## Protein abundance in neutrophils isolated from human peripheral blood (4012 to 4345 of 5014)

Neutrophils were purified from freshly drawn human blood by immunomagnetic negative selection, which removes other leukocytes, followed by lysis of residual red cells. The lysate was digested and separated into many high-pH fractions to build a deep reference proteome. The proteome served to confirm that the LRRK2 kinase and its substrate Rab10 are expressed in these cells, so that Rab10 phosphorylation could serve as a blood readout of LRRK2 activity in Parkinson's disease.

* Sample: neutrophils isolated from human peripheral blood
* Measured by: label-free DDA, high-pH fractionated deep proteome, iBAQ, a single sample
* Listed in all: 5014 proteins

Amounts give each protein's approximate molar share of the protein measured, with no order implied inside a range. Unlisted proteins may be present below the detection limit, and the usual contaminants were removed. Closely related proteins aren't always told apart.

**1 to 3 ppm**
* AIDA – Axin interactor, dorsalization-associated protein
* BCKDK – Branched-chain alpha-ketoacid dehydrogenase kinase
* CCDC69 – Coiled-coil domain-containing protein 69
* CDC16 – Cell division cycle protein 16 homolog
* CSNK1D/CSNK1E – Casein kinase I isoform delta
* CTDNEP1 – CTD nuclear envelope phosphatase 1
* DGKG – Diacylglycerol kinase gamma
* DNASE1L1 – Deoxyribonuclease-1-like 1
* FCHSD1 – F-BAR and double SH3 domains protein 1
* GFOD2 – Glucose-fructose oxidoreductase domain-containing protein 2
* GIGYF2 – GRB10-interacting GYF protein 2
* GMEB2 – Glucocorticoid modulatory element-binding protein 2
* GPHN – Gephyrin
* KIF21A – Kinesin-like protein KIF21A
* LRSAM1 – E3 ubiquitin-protein ligase LRSAM1
* MDC1 – Mediator of DNA damage checkpoint protein 1
* MED30 – Mediator of RNA polymerase II transcription subunit 30
* ORAI2 – Protein orai-2
* PCLO – Protein piccolo
* PGLYRP2 – N-acetylmuramoyl-L-alanine amidase
* PLEKHF2 – Pleckstrin homology domain-containing family F member 2
* POU2F1/POU2F3 – POU domain, class 2, transcription factor 1
* REEP3 – Receptor expression-enhancing protein 3
* STRADA – STE20-related kinase adapter protein alpha
* TFRC – Transferrin receptor protein 1
* USP10 – Ubiquitin carboxyl-terminal hydrolase 10
* VPS37C – Vacuolar protein sorting-associated protein 37C
* ZER1 – Protein zer-1 homolog

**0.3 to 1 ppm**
* ABCD3 – ATP-binding cassette sub-family D member 3
* ABRAXAS1 – BRCA1-A complex subunit Abraxas 1
* ADCY7 – Adenylate cyclase type 7
* AFG2A – ATPase family gene 2 protein homolog A
* AFM – Afamin
* ALDH18A1 – Delta-1-pyrroline-5-carboxylate synthase
* ALG10/ALG10B – Dol-P-Glc:Glc(2)Man(9)GlcNAc(2)-PP-Dol alpha-1,2-glucosyltransferase
* ARFGAP1 – ADP-ribosylation factor GTPase-activating protein 1
* ARHGEF5 – Rho guanine nucleotide exchange factor 5
* ARID1B – AT-rich interactive domain-containing protein 1B
* ARID2 – AT-rich interactive domain-containing protein 2
* ARL6IP6 – ADP-ribosylation factor-like protein 6-interacting protein 6
* ASCC2 – Activating signal cointegrator 1 complex subunit 2
* ATG16L2 – Protein Atg16l2
* ATG9A – Autophagy-related protein 9A
* AUH – Methylglutaconyl-CoA hydratase, mitochondrial
* BAZ1A – Bromodomain adjacent to zinc finger domain protein 1A
* BCAT1 – Branched-chain-amino-acid aminotransferase, cytosolic
* BIRC6 – Dual E2 ubiquitin-conjugating enzyme/E3 ubiquitin-protein ligase BIRC6
* BLTP3B – Bridge-like lipid transfer protein family member 3B
* BNIP3L/BNIP3 – BCL2/adenovirus E1B 19 kDa protein-interacting protein 3-like
* BRD9 – Bromodomain-containing protein 9
* BTAF1 – TATA-binding protein-associated factor 172
* C15orf39 – Uncharacterized protein C15orf39
* C16orf54 – Transmembrane protein C16orf54
* C19orf53 – Leydig cell tumor 10 kDa protein homolog
* C1orf174 – UPF0688 protein C1orf174
* C8G – Complement component C8 gamma chain
* CAMK2D – Calcium/calmodulin-dependent protein kinase type II subunit delta
* CCDC32 – Coiled-coil domain-containing protein 32
* CCDC97 – Coiled-coil domain-containing protein 97
* CCNL1 – Cyclin-L1
* CD82 – CD82 antigen
* CDC42BPB – Serine/threonine-protein kinase MRCK beta
* CEP128 – Centrosomal protein of 128 kDa
* CEP85 – Centrosomal protein of 85 kDa
* CHM – Rab proteins geranylgeranyltransferase component A 1
* CHPF2 – Chondroitin sulfate glucuronyltransferase
* CHST12 – Carbohydrate sulfotransferase 12
* CIP2A – Protein CIP2A
* CLASP2 – CLIP-associating protein 2
* CLCC1 – Chloride channel CLIC-like protein 1
* CLPB – Mitochondrial disaggregase
* CLPTM1L – Lipid scramblase CLPTM1L
* CMBL – Carboxymethylenebutenolidase homolog
* CMTM6 – CKLF-like MARVEL transmembrane domain-containing protein 6
* CNOT10 – CCR4-NOT transcription complex subunit 10
* CNOT3 – CCR4-NOT transcription complex subunit 3
* CNTRL – Centriolin
* COG1 – Conserved oligomeric Golgi complex subunit 1
* COG3 – Conserved oligomeric Golgi complex subunit 3
* CPVL – Probable serine carboxypeptidase CPVL
* CYTH2 – Cytohesin-2
* DDX24 – ATP-dependent RNA helicase DDX24
* DDX41 – Probable ATP-dependent RNA helicase DDX41
* DDX55 – ATP-dependent RNA helicase DDX55
* DENND4A – C-myc promoter-binding protein
* DERL2 – Derlin-2
* DFFA – DNA fragmentation factor subunit alpha
* DHODH – Dihydroorotate dehydrogenase (quinone), mitochondrial
* DHX34 – Probable ATP-dependent RNA helicase DHX34
* DHX40 – Probable ATP-dependent RNA helicase DHX40
* DIDO1 – Death-inducer obliterator 1
* DLG1 – Disks large homolog 1
* DMXL1 – DmX-like protein 1
* DUSP12 – Dual specificity protein phosphatase 12
* DYM – Dymeclin
* EAF1 – ELL-associated factor 1
* EBNA1BP2 – Probable rRNA-processing protein EBP2
* EED – Polycomb protein EED
* EFR3A – Protein EFR3 homolog A
* EIF2B5 – Translation initiation factor eIF2B subunit epsilon
* ELP3 – Elongator complex protein 3
* ELP4 – Elongator complex protein 4
* EMC10 – ER membrane protein complex subunit 10
* EMG1 – Ribosomal RNA small subunit methyltransferase NEP1
* EP400 – E1A-binding protein p400
* ERC1 – ELKS/Rab6-interacting/CAST family member 1
* EXD2 – Exonuclease 3'-5' domain-containing protein 2
* EXOSC5 – Exosome complex component RRP46
* FAM98A – Protein FAM98A
* FAM98C – Protein FAM98C
* FBXL8 – F-box/LRR-repeat protein 8
* FGGY – FGGY carbohydrate kinase domain-containing protein
* FHIP2B – FHF complex subunit HOOK-interacting protein 2B
* FIP1L1 – Pre-mRNA 3'-end-processing factor FIP1
* FNBP4 – Formin-binding protein 4
* FOCAD – Focadhesin
* FRY – Protein furry homolog
* GDPGP1 – GDP-D-glucose phosphorylase 1
* GEMIN6 – Gem-associated protein 6
* GGACT – Gamma-glutamylaminecyclotransferase
* GLCCI1 – Glucocorticoid-induced transcript 1 protein
* GLE1 – mRNA export factor GLE1
* GOLM2 – Protein GOLM2
* GPX7 – Glutathione peroxidase 7
* GTF2H4 – General transcription factor IIH subunit 4
* HCCS – Holocytochrome c-type synthase
* HDHD5 – Haloacid dehalogenase-like hydrolase domain-containing 5
* HMGXB4 – HMG domain-containing protein 4
* HPS5 – BLOC-2 complex member HPS5
* HSF1 – Heat shock factor protein 1
* HUS1 – Checkpoint protein HUS1
* HYCC2 – Hyccin 2
* IBA57 – Iron-sulfur cluster assembly factor IBA57, mitochondrial
* ING3 – Inhibitor of growth protein 3
* INPP5A – Inositol polyphosphate-5-phosphatase A
* INTS12 – Integrator complex subunit 12
* INTS13 – Integrator complex subunit 13
* INTS7 – Integrator complex subunit 7
* IPO13 – Importin-13
* IPO4 – Importin-4
* IRAK1 – Interleukin-1 receptor-associated kinase 1
* IRF2BP2 – Interferon regulatory factor 2-binding protein 2
* IWS1 – Protein IWS1 homolog
* KAT7 – Histone acetyltransferase KAT7
* KAT8 – Histone acetyltransferase KAT8
* KDM1B – Lysine-specific histone demethylase 2
* KDM2A – Lysine-specific demethylase 2A
* KIF13A – Kinesin-like protein KIF13A
* KIN – DNA/RNA-binding protein KIN17
* KPNA2 – Importin subunit alpha-1
* KPNA6/KPNA5 – Importin subunit alpha-7
* L2HGDH – L-2-hydroxyglutarate dehydrogenase, mitochondrial
* LARP4B – La-related protein 4B
* LBP – Lipopolysaccharide-binding protein
* LEMD3 – Inner nuclear membrane protein Man1
* LIG4 – DNA ligase 4
* LRRC4 – Leucine-rich repeat-containing protein 4
* LRRK1 – Leucine-rich repeat serine/threonine-protein kinase 1
* LSM12 – Protein LSM12
* LUC7L – Putative RNA-binding protein Luc7-like 1
* MAP4K2 – Mitogen-activated protein kinase kinase kinase kinase 2
* MAPT – Microtubule-associated protein tau
* MARCHF5 – E3 ubiquitin-protein ligase MARCHF5
* MBD4 – Methyl-CpG-binding domain protein 4
* MBLAC2 – Acyl-coenzyme A thioesterase MBLAC2
* MCL1 – Induced myeloid leukemia cell differentiation protein Mcl-1
* MCM2 – DNA replication licensing factor MCM2
* MCTP2 – Multiple C2 and transmembrane domain-containing protein 2
* MDM1 – Nuclear protein MDM1
* MEAK7 – MTOR-associated protein MEAK7
* MEF2D – Myocyte-specific enhancer factor 2D
* MFAP3 – Microfibril-associated glycoprotein 3
* MGAT2 – Alpha-1,6-mannosyl-glycoprotein 2-beta-N-acetylglucosaminyltransferase
* MIDEAS – Mitotic deacetylase-associated SANT domain protein
* MLLT1 – Protein ENL
* MMTAG2 – Multiple myeloma tumor-associated protein 2
* MNS1 – Meiosis-specific nuclear structural protein 1
* MPHOSPH8 – M-phase phosphoprotein 8
* MRPL16 – Large ribosomal subunit protein uL16m
* MRPL24 – Large ribosomal subunit protein uL24m
* MRPL41 – Large ribosomal subunit protein mL41
* MRPL44 – Large ribosomal subunit protein mL44
* MRPS11 – Small ribosomal subunit protein uS11m
* MRPS23 – Small ribosomal subunit protein mS23
* MRPS35 – Small ribosomal subunit protein mS35
* MRTFA – Myocardin-related transcription factor A
* MTIF2 – Translation initiation factor IF-2, mitochondrial
* MTMR10 – Myotubularin-related protein 10
* MYO1B/MYO1A – Unconventional myosin-Ib
* NAA25 – N-alpha-acetyltransferase 25, NatB auxiliary subunit
* NAPB – Beta-soluble NSF attachment protein
* NCOA2 – Nuclear receptor coactivator 2
* NCOR1 – Nuclear receptor corepressor 1
* NDC1 – Nucleoporin NDC1
* NEDD1 – Protein NEDD1
* NGLY1 – Peptide-N(4)-(N-acetyl-beta-glucosaminyl)asparagine amidase
* NLRC5 – Protein NLRC5
* NOCT – Nocturnin
* NOTCH1 – Neurogenic locus notch homolog protein 1
* NQO1 – NAD(P)H dehydrogenase [quinone] 1
* NSMCE2 – E3 SUMO-protein ligase NSE2
* NUB1 – NEDD8 ultimate buster 1
* OCRL – Inositol polyphosphate 5-phosphatase OCRL
* ORC3 – Origin recognition complex subunit 3
* OXSM – 3-oxoacyl-[acyl-carrier-protein] synthase, mitochondrial
* PANK2 – Pantothenate kinase 2, mitochondrial
* PARN – Poly(A)-specific ribonuclease PARN
* PARP9 – Protein mono-ADP-ribosyltransferase PARP9
* PAXBP1 – PAX3- and PAX7-binding protein 1
* PCGF5 – Polycomb group RING finger protein 5
* PCYOX1L – Prenylcysteine oxidase 1-like
* PELP1 – Proline-, glutamic acid- and leucine-rich protein 1
* PGAM5 – Serine/threonine-protein phosphatase PGAM5, mitochondrial
* PHACTR2 – Phosphatase and actin regulator 2
* PI4KB – Phosphatidylinositol 4-kinase beta
* PIAS1 – E3 SUMO-protein ligase PIAS1
* PLA2G4A – Cytosolic phospholipase A2
* PNPLA8 – Calcium-independent phospholipase A2-gamma
* PPIL2 – RING-type E3 ubiquitin-protein ligase PPIL2
* PPT1 – Palmitoyl-protein thioesterase 1
* PQBP1 – Polyglutamine-binding protein 1
* PRDM10 – PR domain zinc finger protein 10
* PRKAB2 – 5'-AMP-activated protein kinase subunit beta-2
* PRPF18 – Pre-mRNA-splicing factor 18
* PRXL2B – Prostamide/prostaglandin F synthase
* PSEN1 – Presenilin-1
* PSME3IP1 – PSME3-interacting protein
* PSME4 – Proteasome activator complex subunit 4
* PWP1 – Periodic tryptophan protein 1 homolog
* QTRT2 – Queuine tRNA-ribosyltransferase accessory subunit 2
* RAB20 – Ras-related protein Rab-20
* RAB23 – Ras-related protein Rab-23
* RAB2B – Ras-related protein Rab-2B
* RABGAP1L – Rab GTPase-activating protein 1-like
* RAD1 – Cell cycle checkpoint protein RAD1
* RBBP5 – Retinoblastoma-binding protein 5
* RBM12B – RNA-binding protein 12B
* RBM38/RBM24 – RNA-binding protein 38
* RBMS1/RBMS2 – RNA-binding motif, single-stranded-interacting protein 1
* RBMX2 – RNA-binding motif protein, X-linked 2
* RBMXL1 – RNA binding motif protein, X-linked-like-1
* RCOR1 – REST corepressor 1
* RCOR3 – REST corepressor 3
* RELCH – RAB11-binding protein RELCH
* REXO2 – Oligoribonuclease, mitochondrial
* RFC3 – Replication factor C subunit 3
* RFK – Riboflavin kinase
* RFX1 – MHC class II regulatory factor RFX1
* RFX5 – DNA-binding protein RFX5
* RGS3 – Regulator of G-protein signaling 3
* RHBDF2 – Inactive rhomboid protein 2
* RIPOR1 – Rho family-interacting cell polarization regulator 1
* RMND5A – E3 ubiquitin-protein transferase RMND5A
* RNF11 – RING finger protein 11
* RNGTT – mRNA-capping enzyme
* RPGR – X-linked retinitis pigmentosa GTPase regulator
* RRAGD – Ras-related GTP-binding protein D
* SAMD1 – Sterile alpha motif domain-containing protein 1
* SCRIB – Protein scribble homolog
* SDR39U1 – Epimerase family protein SDR39U1
* SEC14L1 – SEC14-like protein 1
* SELENOO – Protein adenylyltransferase SelO, mitochondrial
* SEPSECS – O-phosphoseryl-tRNA(Sec) selenium transferase
* SFXN5 – Sideroflexin-5
* SIGIRR – Single Ig IL-1-related receptor
* SIGLEC10 – Sialic acid-binding Ig-like lectin 10
* SIPA1L1 – Signal-induced proliferation-associated 1-like protein 1
* SLC15A3 – Solute carrier family 15 member 3
* SLC25A4 – ADP/ATP translocase 1
* SLC30A1 – Proton-coupled zinc antiporter SLC30A1
* SLC9A6 – Sodium/hydrogen exchanger 6
* SLU7 – Pre-mRNA-splicing factor SLU7
* SMARCA4 – SWI/SNF-related matrix-associated actin-dependent regulator of chromatin subfamily A member 4
* SMC6 – Structural maintenance of chromosomes protein 6
* SMG9 – Nonsense-mediated mRNA decay factor SMG9
* SMTN – Smoothelin
* SNRK – SNF-related serine/threonine-protein kinase
* SNX13 – Sorting nexin-13
* SPECC1 – Cytospin-B
* SPG11 – Spatacsin
* SRXN1 – Sulfiredoxin-1
* STAU2 – Double-stranded RNA-binding protein Staufen homolog 2
* SURF1 – Surfeit locus protein 1
* TAB2 – TGF-beta-activated kinase 1 and MAP3K7-binding protein 2
* TAF4 – Transcription initiation factor TFIID subunit 4
* TAF5 – Transcription initiation factor TFIID subunit 5
* TAF7 – Transcription initiation factor TFIID subunit 7
* TARBP2 – RISC-loading complex subunit TARBP2
* TEC – Tyrosine-protein kinase Tec
* TECPR1 – Tectonin beta-propeller repeat-containing protein 1
* TEP1 – Telomerase protein component 1
* TEX2 – Testis-expressed protein 2
* THAP11 – THAP domain-containing protein 11
* TLK2 – Serine/threonine-protein kinase tousled-like 2
* TM9SF4 – Transmembrane 9 superfamily member 4
* TMED3 – Transmembrane emp24 domain-containing protein 3
* TMEM70 – Transmembrane protein 70, mitochondrial
* TNFRSF8 – Tumor necrosis factor receptor superfamily member 8
* TRAF1 – TNF receptor-associated factor 1
* TRANK1 – TPR and ankyrin repeat-containing protein 1
* TRIM16/TRIM16L – Tripartite motif-containing protein 16
* TRIP11 – Thyroid receptor-interacting protein 11
* TRNT1 – CCA tRNA nucleotidyltransferase 1, mitochondrial
* TSC2 – Tuberin
* TSEN34 – tRNA-splicing endonuclease subunit Sen34
* TSR1 – Pre-rRNA-processing protein TSR1 homolog
* TTC7B – Tetratricopeptide repeat protein 7B
* TTI1 – TELO2-interacting protein 1 homolog
* TXNL4B – Thioredoxin-like protein 4B
* UBE4B – Ubiquitin conjugation factor E4 B
* UBR1 – E3 ubiquitin-protein ligase UBR1
* UBR2 – E3 ubiquitin-protein ligase UBR2
* UCK2/UCK1 – Uridine-cytidine kinase 2
* UPF2 – Regulator of nonsense transcripts 2
* USE1 – Vesicle transport protein USE1
* USP19 – Ubiquitin carboxyl-terminal hydrolase 19
* USP48 – Ubiquitin carboxyl-terminal hydrolase 48
* VPS50 – Syndetin
* WAC – WW domain-containing adapter protein with coiled-coil
* WDFY3 – WD repeat and FYVE domain-containing protein 3
* WDR33 – pre-mRNA 3' end processing protein WDR33
* WDR41 – WD repeat-containing protein 41
* WDR45 – WD repeat domain phosphoinositide-interacting protein 4
* WDSUB1 – WD repeat, SAM and U-box domain-containing protein 1
* WDTC1 – WD and tetratricopeptide repeats protein 1
* XAB2 – Pre-mRNA-splicing factor SYF1
* YIPF6 – Protein YIPF6
* ZC3H12A – Endoribonuclease ZC3H12A
* ZFYVE19 – Abscission/NoCut checkpoint regulator
* ZNF143 – Zinc finger protein 143
* ZNF428 – Zinc finger protein 428
* ZNF516 – Zinc finger protein 516
* ZNF638 – Zinc finger protein 638
* ZNFX1 – NFX1-type zinc finger-containing protein 1